== PCI domain-containing protein (VIT_07s0031g01970), Vitis vinifera ==

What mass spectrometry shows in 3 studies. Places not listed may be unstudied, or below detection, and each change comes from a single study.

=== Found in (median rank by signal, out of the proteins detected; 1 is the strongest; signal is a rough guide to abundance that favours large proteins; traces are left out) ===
berry skin | #520 of 1000 (1 study)
berry skin (Vitis vinifera with Vitis labrusca) | #500 of 820 (1 study)
berry skin (Vitis vinifera with Vitis berlandieri with Vitis riparia) | #580 of 1000 (1 study)
berry mesocarp | #940 of 1400 (1 study)
leaf petiole (Vitis vinifera with Grapevine red blotch virus) | #1700 of 4000 (1 study)
leaf | #1500 of 2300 (1 study)
young leaf | #1600 of 2400 (1 study)
young leaf (Vitis vinifera with Grapevine red blotch virus) | #1600 of 2400 (1 study)
leaf petiole | #2200 of 3900 (1 study)
leaf (Vitis vinifera with Grapevine red blotch virus) | #2000 of 3000 (1 study)